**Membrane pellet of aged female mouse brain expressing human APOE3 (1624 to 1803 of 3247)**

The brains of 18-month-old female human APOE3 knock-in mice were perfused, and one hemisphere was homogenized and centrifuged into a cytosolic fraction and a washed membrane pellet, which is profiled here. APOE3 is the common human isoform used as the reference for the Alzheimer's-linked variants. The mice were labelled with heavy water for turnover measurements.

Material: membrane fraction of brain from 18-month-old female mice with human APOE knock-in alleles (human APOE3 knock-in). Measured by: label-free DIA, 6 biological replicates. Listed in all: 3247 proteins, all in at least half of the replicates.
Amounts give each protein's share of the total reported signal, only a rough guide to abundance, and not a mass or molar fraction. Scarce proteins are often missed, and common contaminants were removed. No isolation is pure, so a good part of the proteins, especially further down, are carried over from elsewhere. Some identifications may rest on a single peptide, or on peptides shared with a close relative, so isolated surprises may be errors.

1624. Map2k1 (Dual specificity mitogen-activated protein kinase kinase 1) [P31938] — 70 ppm, known location: cytoplasm and cytoskeleton
1625. Rps24 (Small ribosomal subunit protein eS24) [P62849] — 70 ppm, known location: cytoplasm and nucleus
1626. Ube2l3 (Ubiquitin-conjugating enzyme E2 L3) [P68037] — 70 ppm, known location: nucleus and cytoplasm
1627. S100a13 (Protein S100-A13) [P97352] — 70 ppm, known location: cytoplasm and secreted
1628. Rptor (Regulatory-associated protein of mTOR) [Q8K4Q0] — 70 ppm, known location: cytoplasm and lysosome
1629. Ilf3 (Interleukin enhancer-binding factor 3) [Q9Z1X4] — 69 ppm, known location: nucleus and nucleolus
1630. Rab4a (Ras-related protein Rab-4A) [P56371] — 69 ppm, known location: membrane and cytoplasm
1631. Vps52 (Vacuolar protein sorting-associated protein 52 homolog) [Q8C754] — 69 ppm, known location: Golgi and endosome membrane
1632. Scamp4 (Secretory carrier-associated membrane protein 4) [Q9JKV5] — 69 ppm, known location: membrane
1633. Ipo5 (Importin-5) [Q8BKC5] — 69 ppm, known location: cytoplasm and nucleus
1634. Vma21 (Vacuolar ATPase assembly integral membrane protein Vma21) [Q78T54] — 69 ppm, known location: endoplasmic reticulum and cytoplasmic vesicle
1635. Anxa4 (Annexin A4) [P97429] — 69 ppm, known location: zymogen granule membrane
1636. Tmod1 (Tropomodulin-1) [P49813] — 69 ppm, known location: cytoplasm and cytoskeleton
1637. Acsf2 (Medium-chain acyl-CoA ligase ACSF2, mitochondrial) [Q8VCW8] — 69 ppm, known location: mitochondrion
1638. Rbm3 (RNA-binding protein 3) [O89086] — 68 ppm, known location: nucleus and cytoplasm
1639. Pde1a (Dual specificity calcium/calmodulin-dependent 3',5'-cyclic nucleotide phosphodiesterase 1A) [Q61481] — 68 ppm, known location: cell projection and cilium
1640. Cuta (Protein CutA) [Q9CQ89] — 68 ppm, found in 3 of 6
1641. Vat1l (Synaptic vesicle membrane protein VAT-1 homolog-like) [Q80TB8] — 68 ppm
1642. Fxyd7 (FXYD domain-containing ion transport regulator 7) [P59648] — 68 ppm, found in 3 of 6, known location: cell membrane
1643. Ppa2 (Inorganic pyrophosphatase 2, mitochondrial) [Q91VM9] — 68 ppm, known location: mitochondrion
1644. Taok1 (Serine/threonine-protein kinase TAO1) [Q5F2E8] — 68 ppm, known location: cytoplasm
1645. Usp46 (Ubiquitin carboxyl-terminal hydrolase 46) [P62069] — 68 ppm, known location: cytoplasm
1646. Epn1 (Epsin-1) [Q80VP1] — 68 ppm, known location: cytoplasm and cell membrane
1647. Naxd (ATP-dependent (S)-NAD(P)H-hydrate dehydratase) [Q9CZ42] — 68 ppm, known location: mitochondrion
1648. Kcnab1 (Voltage-gated potassium channel subunit beta-1) [P63143] — 68 ppm, known location: cytoplasm and membrane
1649. Psmd3 (26S proteasome non-ATPase regulatory subunit 3) [P14685] — 68 ppm
1650. Sh3bgrl3 (SH3 domain-binding glutamic acid-rich-like protein 3) [Q91VW3] — 68 ppm, known location: cytoplasm and cytosol
1651. Il1r1 (Interleukin-1 receptor type 1) [P13504] — 68 ppm, found in 3 of 6, known location: membrane and cell membrane
1652. Aspa (Aspartoacylase) [Q8R3P0] — 67 ppm, known location: cytoplasm and nucleus
1653. Tnik (Traf2 and NCK-interacting protein kinase) [P83510] — 67 ppm, known location: nucleus and cytoplasm
1654. Nlgn1 (Neuroligin-1) [Q99K10] — 67 ppm, known location: cell membrane and postsynaptic density
1655. Esyt2 (Extended synaptotagmin-2) [Q3TZZ7] — 67 ppm, known location: cell membrane and endoplasmic reticulum
1656. Armc3 (Armadillo repeat-containing protein 3) [A2AU72] — 67 ppm, found in 3 of 6
1657. Hdlbp (Vigilin) [Q8VDJ3] — 67 ppm, known location: cytoplasm and nucleus
1658. Scyl2 (SCY1-like protein 2) [Q8CFE4] — 67 ppm, known location: cytoplasmic vesicle and clathrin-coated vesicle
1659. Gpx1 (Glutathione peroxidase 1) [P11352] — 67 ppm, known location: cytoplasm and mitochondrion
1660. Uqcrh (Cytochrome b-c1 complex subunit 6, mitochondrial) [P99028] — 67 ppm, known location: mitochondrion
1661. Mrrf (Ribosome-recycling factor, mitochondrial) [Q9D6S7] — 67 ppm, known location: mitochondrion
1662. Vwa1 (von Willebrand factor A domain-containing protein 1) [Q8R2Z5] — 67 ppm, known location: secreted and extracellular space
1663. Brinp2 (BMP/retinoic acid-inducible neural-specific protein 2) [Q6DFY8] — 67 ppm, known location: secreted
1664. Wdr47 (WD repeat-containing protein 47) [Q8CGF6] — 67 ppm, known location: cytoplasm and cytoskeleton
1665. Cit (Citron Rho-interacting kinase) [P49025] — 66 ppm, known location: cytoplasm
1666. Hcfc1 (Host cell factor 1) [Q61191] — 66 ppm, found in 3 of 6, known location: nucleus and cytoplasm
1667. Eif4h (Eukaryotic translation initiation factor 4H) [Q9WUK2] — 66 ppm, known location: cytoplasm and perinuclear region
1668. Sh3kbp1 (SH3 domain-containing kinase-binding protein 1) [Q8R550] — 66 ppm, known location: cytoplasm and cytoskeleton
1669. Scai (Protein SCAI) [Q8C8N2] — 66 ppm, known location: membrane and nucleus
1670. Ssb (Lupus La protein homolog) [P32067] — 66 ppm, known location: nucleus
1671. Ccdc136 (Coiled-coil domain-containing protein 136) [Q3TVA9] — 66 ppm, known location: cytoplasmic vesicle and secretory vesicle
1672. Nf1 (Neurofibromin) [Q04690] — 66 ppm, known location: nucleus and nucleolus
1673. Ca4 (Carbonic anhydrase 4) [Q64444] — 66 ppm, found in 3 of 6, known location: cell membrane
1674. Pdpk1 (3-phosphoinositide-dependent protein kinase 1) [Q9Z2A0] — 66 ppm, known location: cytoplasm and nucleus
1675. Rbbp4 (Histone-binding protein RBBP4) [Q60972] — 65 ppm, known location: nucleus and chromosome
1676. Rgs7bp (Regulator of G-protein signaling 7-binding protein) [Q8BQP9] — 65 ppm, known location: nucleus and cytoplasm
1677. Acads (Short-chain specific acyl-CoA dehydrogenase, mitochondrial) [Q07417] — 65 ppm, known location: mitochondrion
1678. Vps4a (Vacuolar protein sorting-associated protein 4A) [Q8VEJ9] — 65 ppm, known location: late endosome membrane and midbody
1679. S1pr1 (Sphingosine 1-phosphate receptor 1) [O08530] — 65 ppm, known location: cell membrane and endosome
1680. Epb41 (Protein 4.1) [P48193] — 65 ppm, known location: nucleus and cytoplasm
1681. Bgn (Biglycan) [P28653] — 65 ppm, known location: secreted and extracellular space
1682. Rps26 (Small ribosomal subunit protein eS26) [P62855] — 65 ppm, known location: cytoplasm and cytosol
1683. Snrpa1 (U2 small nuclear ribonucleoprotein A') [P57784] — 65 ppm, known location: nucleus
1684. Stk39 (STE20/SPS1-related proline-alanine-rich protein kinase) [Q9Z1W9] — 65 ppm, known location: cytoplasm and nucleus
1685. Tamm41 (Phosphatidate cytidylyltransferase, mitochondrial) [Q3TUH1] — 65 ppm, known location: mitochondrion
1686. Ktn1 (Kinectin) [Q61595] — 65 ppm, known location: endoplasmic reticulum
1687. Apex1 (DNA repair nuclease/redox regulator APEX1) [P28352] — 65 ppm, known location: nucleus and nucleolus
1688. Psmc4 (26S proteasome regulatory subunit 6B) [P54775] — 65 ppm, known location: cytoplasm and nucleus
1689. Hprt1 (Hypoxanthine-guanine phosphoribosyltransferase) [P00493] — 65 ppm, known location: cytoplasm
1690. Rpl19 (Large ribosomal subunit protein eL19) [P84099] — 65 ppm, known location: cytoplasm
1691. U2af2 (Splicing factor U2AF 65 kDa subunit) [P26369] — 65 ppm, known location: nucleus
1692. Snx27 (Sorting nexin-27) [Q3UHD6] — 64 ppm, known location: early endosome membrane and cytoplasm
1693. Rab9b (Ras-related protein Rab-9B) [Q8BHH2] — 64 ppm, known location: cell membrane and cytoplasmic vesicle
1694. Pcdhga4 (Protocadherin gamma-A4) [Q91XY4] — 64 ppm, known location: cell membrane
1695. Abcb9 (ABC-type oligopeptide transporter ABCB9) [Q9JJ59] — 64 ppm, known location: lysosome
1696. Ruvbl2 (RuvB-like 2) [Q9WTM5] — 64 ppm, known location: nucleus and nucleoplasm
1697. Pitpnm1 (Membrane-associated phosphatidylinositol transfer protein 1) [O35954] — 64 ppm, known location: cytoplasm and Golgi
1698. Lpgat1 (Acyl-CoA:lysophosphatidylglycerol acyltransferase 1) [Q91YX5] — 64 ppm, known location: endoplasmic reticulum
1699. Fubp1 (Far upstream element-binding protein 1) [Q91WJ8] — 64 ppm, known location: nucleus
1700. Asap1 (Arf-GAP with SH3 domain, ANK repeat and PH domain-containing protein 1) [Q9QWY8] — 64 ppm, known location: cytoplasm and membrane
1701. Psmd2 (26S proteasome non-ATPase regulatory subunit 2) [Q8VDM4] — 64 ppm
1702. Kcna6 (Potassium voltage-gated channel subfamily A member 6) [Q61923] — 64 ppm, found in 4 of 6, known location: cell membrane
1703. Csnk1d (Casein kinase I isoform delta) [Q9DC28] — 64 ppm, known location: cytoplasm and nucleus
1704. Kcnb1 (Potassium voltage-gated channel subfamily B member 1) [Q03717] — 64 ppm, known location: cell membrane and perikaryon
1705. Bcl2l13 (Bcl-2-like protein 13) [P59017] — 63 ppm, known location: mitochondrion
1706. Mtor (Serine/threonine-protein kinase mTOR) [Q9JLN9] — 63 ppm, known location: lysosome and endoplasmic reticulum
1707. Dnajb11 (DnaJ homolog subfamily B member 11) [Q99KV1] — 63 ppm, known location: endoplasmic reticulum
1708. Flna (Filamin-A) [Q8BTM8] — 63 ppm, known location: cytoplasm and cell cortex
1709. Rtn4ip1 (NAD(P)H oxidoreductase RTN4IP1, mitochondrial) [Q924D0] — 63 ppm, known location: mitochondrion
1710. Mccc2 (Methylcrotonoyl-CoA carboxylase beta chain, mitochondrial) [Q3ULD5] — 63 ppm, known location: mitochondrion
1711. Tubg1 (Tubulin gamma-1 chain) [P83887] — 63 ppm, known location: cytoplasm and cytoskeleton
1712. M6pr (Cation-dependent mannose-6-phosphate receptor) [P24668] — 63 ppm, known location: lysosome
1713. Tmem163 (Transmembrane protein 163) [Q8C996] — 63 ppm, known location: cytoplasmic vesicle and secretory vesicle
1714. Lrpap1 (Alpha-2-macroglobulin receptor-associated protein) [P55302] — 63 ppm, known location: rough endoplasmic reticulum lumen and endoplasmic reticulum
1715. Upf1 (Regulator of nonsense transcripts 1) [Q9EPU0] — 63 ppm, known location: cytoplasm and p-body
1716. Aldh9a1 (4-trimethylaminobutyraldehyde dehydrogenase) [Q9JLJ2] — 63 ppm, known location: cytoplasm and cytosol
1717. Prkca (Protein kinase C alpha type) [P20444] — 63 ppm, known location: cytoplasm and cell membrane
1718. Akr1b8 (Aldose reductase-related protein 2) [P45377] — 63 ppm, known location: cytoplasm
1719. Snx6 (Sorting nexin-6) [Q6P8X1] — 63 ppm, known location: early endosome membrane and cytoplasmic vesicle
1720. Me2 (NAD-dependent malic enzyme, mitochondrial) [Q99KE1] — 63 ppm, known location: mitochondrion
1721. Tra2a (Transformer-2 protein homolog alpha) [Q6PFR5] — 63 ppm, known location: nucleus
1722. Scn4b (Sodium channel regulatory subunit beta-4) [Q7M729] — 62 ppm, known location: cell membrane
1723. Brinp1 (BMP/retinoic acid-inducible neural-specific protein 1) [Q920P3] — 62 ppm, known location: cytoplasm
1724. Psma2 (Proteasome subunit alpha type-2) [P49722] — 62 ppm, known location: cytoplasm and nucleus
1725. Clmn (Calmin) [Q8C5W0] — 62 ppm, known location: membrane and cytoplasm
1726. Acat2 (Acetyl-CoA acetyltransferase, cytosolic) [Q8CAY6] — 62 ppm, known location: cytoplasm and cytosol
1727. Atrx (Transcriptional regulator ATRX) [Q61687] — 62 ppm, known location: nucleus and chromosome
1728. Slc7a5 (Large neutral amino acids transporter small subunit 1) [Q9Z127] — 62 ppm, known location: apical cell membrane and cell membrane
1729. Tmed2 (Transmembrane emp24 domain-containing protein 2) [Q9R0Q3] — 62 ppm, known location: cytoplasmic vesicle membrane and cytoplasmic vesicle
1730. Sh3gl1 (Endophilin-A2) [Q62419] — 62 ppm, known location: cytoplasm and early endosome membrane
1731. Glyr1 (Cytokine-like nuclear factor N-PAC) [Q922P9] — 62 ppm, known location: nucleus and chromosome
1732. Mblac2 (Acyl-coenzyme A thioesterase MBLAC2) [Q8BL86] — 62 ppm, known location: endoplasmic reticulum and cell membrane
1733. Slc27a1 (Long-chain fatty acid transport protein 1) [Q60714] — 62 ppm, known location: cell membrane and mitochondrion
1734. Chl1 (Neural cell adhesion molecule L1-like protein) [P70232] — 62 ppm, known location: cell membrane and secreted
1735. Cbr4 (3-oxoacyl-[acyl-carrier-protein] reductase) [Q91VT4] — 62 ppm, known location: mitochondrion
1736. Gdpd1 (Lysophospholipase D GDPD1) [Q9CRY7] — 62 ppm, known location: cytoplasm and membrane
1737. Rock2 (Rho-associated protein kinase 2) [P70336] — 62 ppm, known location: cytoplasm and cell membrane
1738. Tsg101 (Tumor susceptibility gene 101 protein) [Q61187] — 62 ppm, known location: cytoplasm and early endosome membrane
1739. Ech1 (Delta(3,5)-Delta(2,4)-dienoyl-CoA isomerase, mitochondrial) [O35459] — 62 ppm, known location: mitochondrion and peroxisome
1740. Anp32a (Acidic leucine-rich nuclear phosphoprotein 32 family member A) [O35381] — 62 ppm, known location: nucleus and cytoplasm
1741. Tpd52 (Tumor protein D52) [Q62393] — 62 ppm
1742. Selenbp1 (Methanethiol oxidase) [P17563] — 62 ppm, known location: nucleus and cytoplasm
1743. Daam2 (Disheveled-associated activator of morphogenesis 2) [Q80U19] — 61 ppm
1744. Acta1 (Actin, alpha skeletal muscle) [P68134] — 61 ppm, known location: cytoplasm and cytoskeleton
1745. Dnajb2 (DnaJ homolog subfamily B member 2) [Q9QYI5] — 61 ppm, known location: cytoplasm and nucleus
1746. Ncln (BOS complex subunit NCLN) [Q8VCM8] — 61 ppm, known location: endoplasmic reticulum
1747. Txnl1 (Thioredoxin-like protein 1) [Q8CDN6] — 61 ppm, known location: cytoplasm and nucleus
1748. Abhd6 (Monoacylglycerol lipase ABHD6) [Q8R2Y0] — 61 ppm, known location: late endosome membrane and lysosome
1749. Mrps34 (Small ribosomal subunit protein mS34) [Q9JIK9] — 61 ppm, known location: mitochondrion
1750. Inf2 (Inverted formin-2) [Q0GNC1] — 61 ppm, known location: cytoplasm and perinuclear region
1751. Bag5 (BAG family molecular chaperone regulator 5) [Q8CI32] — 61 ppm
1752. Bcas3 (BCAS3 microtubule associated cell migration factor) [Q8CCN5] — 61 ppm, known location: nucleus and cytoplasm
1753. Cd9 (CD9 antigen) [P40240] — 61 ppm, known location: cell membrane and membrane
1754. Mrpl12 (Large ribosomal subunit protein bL12m) [Q9DB15] — 61 ppm, known location: mitochondrion
1755. Yars1 (Tyrosine--tRNA ligase, cytoplasmic) [Q91WQ3] — 61 ppm, known location: cytoplasm and nucleus
1756. Mat2b (Methionine adenosyltransferase 2 subunit beta) [Q99LB6] — 61 ppm
1757. Dap3 (Small ribosomal subunit protein mS29) [Q9ER88] — 61 ppm, known location: mitochondrion
1758. Cops3 (COP9 signalosome complex subunit 3) [O88543] — 61 ppm, known location: cytoplasm and nucleus
1759. Magi1 (Membrane-associated guanylate kinase, WW and PDZ domain-containing protein 1) [Q6RHR9] — 61 ppm, known location: cytoplasm and cell membrane
1760. Gabarapl2 (Gamma-aminobutyric acid receptor-associated protein-like 2) [P60521] — 61 ppm, known location: cytoplasmic vesicle and autophagosome
1761. Prkci (Protein kinase C iota type) [Q62074] — 61 ppm, found in 4 of 6, known location: cytoplasm and membrane
1762. Itm2c (Integral membrane protein 2C) [Q91VK4] — 61 ppm, known location: lysosome and cell membrane
1763. Map1s (Microtubule-associated protein 1S) [Q8C052] — 61 ppm, known location: nucleus and cytoplasm
1764. Ubqln1 (Ubiquilin-1) [Q8R317] — 61 ppm, known location: nucleus and cytoplasm
1765. Lrrc4b (Leucine-rich repeat-containing protein 4B) [P0C192] — 61 ppm, known location: membrane and presynaptic cell membrane
1766. Ap1m1 (AP-1 complex subunit mu-1) [P35585] — 60 ppm, known location: Golgi and cytoplasmic vesicle
1767. Specc1 (Cytospin-B) [Q5SXY1] — 60 ppm, known location: nucleus and membrane
1768. Cacna1a (Voltage-dependent P/Q-type calcium channel subunit alpha-1A) [P97445] — 60 ppm, known location: cell membrane
1769. Snx12 (Sorting nexin-12) [O70493] — 60 ppm, known location: membrane
1770. Synrg (Synergin gamma) [Q5SV85] — 60 ppm, found in 5 of 6, known location: cytoplasm and cytosol
1771. Bcam (Basal cell adhesion molecule) [Q9R069] — 60 ppm, known location: cell membrane
1772. Mlec (Malectin) [Q6ZQI3] — 60 ppm, known location: endoplasmic reticulum
1773. Pak1ip1 (p21-activated protein kinase-interacting protein 1) [Q9DCE5] — 60 ppm, found in 3 of 6, known location: nucleus and nucleolus
1774. Dagla (Diacylglycerol lipase-alpha) [Q6WQJ1] — 60 ppm, known location: cell membrane and cell projection
1775. Arrb1 (Beta-arrestin-1) [Q8BWG8] — 60 ppm, known location: cytoplasm and nucleus
1776. Stx16 (Syntaxin-16) [Q8BVI5] — 60 ppm, known location: Golgi
1777. Cdc42bpa (Serine/threonine-protein kinase MRCK alpha) [Q3UU96] — 60 ppm, known location: cytoplasm and cell projection
1778. Hip1 (Huntingtin-interacting protein 1) [Q8VD75] — 60 ppm, known location: cytoplasm and nucleus
1779. Tf (Serotransferrin) [Q921I1] — 60 ppm, known location: secreted
1780. Fam241b (Protein FAM241B) [Q9D882] — 60 ppm, known location: membrane
1781. Chchd2 (Coiled-coil-helix-coiled-coil-helix domain-containing protein 2) [Q9D1L0] — 60 ppm, known location: nucleus and mitochondrion
1782. Atic (Bifunctional purine biosynthesis protein ATIC) [Q9CWJ9] — 60 ppm, known location: cytoplasm and cytosol
1783. Nbea (Neurobeachin) [Q9EPN1] — 60 ppm, known location: membrane and endomembrane system
1784. Fam81a (Protein FAM81A) [Q3UXZ6] — 60 ppm, known location: postsynaptic density and cytoplasm
1785. Akap12 (A-kinase anchor protein 12) [Q9WTQ5] — 60 ppm, known location: cytoplasm and cytoskeleton
1786. Abhd17b (Alpha/beta hydrolase domain-containing protein 17B) [Q7M759] — 60 ppm, known location: cell membrane and recycling endosome membrane
1787. Brsk1 (Serine/threonine-protein kinase BRSK1) [Q5RJI5] — 59 ppm, known location: cytoplasm and nucleus
1788. Retreg3 (Reticulophagy regulator 3) [Q9CQV4] — 59 ppm, known location: endoplasmic reticulum
1789. Mcam (Cell surface glycoprotein MUC18) [Q8R2Y2] — 59 ppm, known location: membrane
1790. Cnksr2 (Connector enhancer of kinase suppressor of ras 2) [Q80YA9] — 59 ppm, known location: cytoplasm and membrane
1791. Dkc1 (H/ACA ribonucleoprotein complex subunit DKC1) [Q9ESX5] — 59 ppm, known location: nucleus and nucleolus
1792. Pakap (PALM2-AKAP2 fusion protein) [O54931] — 59 ppm, known location: apical cell membrane
1793. Igsf21 (Immunoglobulin superfamily member 21) [Q7TNR6] — 59 ppm, known location: postsynaptic cell membrane
1794. Rhoq (Rho-related GTP-binding protein RhoQ) [Q8R527] — 59 ppm, found in 3 of 6, known location: cytoplasm and cell membrane
1795. Elmo2 (Engulfment and cell motility protein 2) [Q8BHL5] — 59 ppm, known location: cytoplasm and cytosol
1796. Prkce (Protein kinase C epsilon type) [P16054] — 59 ppm, known location: cytoplasm and cytoskeleton
1797. Stum (Protein stum homolog) [Q0VBF8] — 59 ppm, known location: membrane
1798. Arhgap21 (Rho GTPase-activating protein 21) [Q6DFV3] — 59 ppm, known location: Golgi and cell junction
1799. Rsu1 (Ras suppressor protein 1) [Q01730] — 59 ppm
1800. Cd99l2 (CD99 antigen-like protein 2) [Q8BIF0] — 59 ppm, known location: cell membrane and cell junction
1801. Mapk10 (Mitogen-activated protein kinase 10) [Q61831] — 59 ppm, known location: cytoplasm and membrane
1802. Sipa1l1 (Signal-induced proliferation-associated 1-like protein 1) [Q8C0T5] — 59 ppm, known location: cytoplasm and cytoskeleton
1803. Srr (Serine racemase) [Q9QZX7] — 59 ppm